Compounds identified in culture extracts of soil Pseudomonas putida isolates

Pseudomonas putida strains isolated from Wisconsin soil were grown in small liquid cultures. The extracts were prepared by solid-phase extraction in methanol and profiled by LC-MS/MS. Metabolites were named by matching their fragment spectra against spectral libraries, so the list captures only a small part of each extract.

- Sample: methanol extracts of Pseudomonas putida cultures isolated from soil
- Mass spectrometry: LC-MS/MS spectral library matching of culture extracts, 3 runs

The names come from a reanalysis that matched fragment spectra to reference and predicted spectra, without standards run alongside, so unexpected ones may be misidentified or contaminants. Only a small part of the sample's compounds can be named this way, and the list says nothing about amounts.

name	runs_found_in
cyclo(Tyr-Pro)	3/3
Lumichrome	3/3
Cyclo(Trp-Pro)	2/3
Indole-3-acetaldehyde	2/3

Two of the matches, cyclo(Tyr-Pro) and cyclo(Trp-Pro), are diketopiperazines, which bacteria often secrete but which can also arise from the peptides of the growth medium. Indole-3-acetaldehyde is a tryptophan-derived intermediate on the route to indole-3-acetic acid. Lumichrome comes from the breakdown of riboflavin.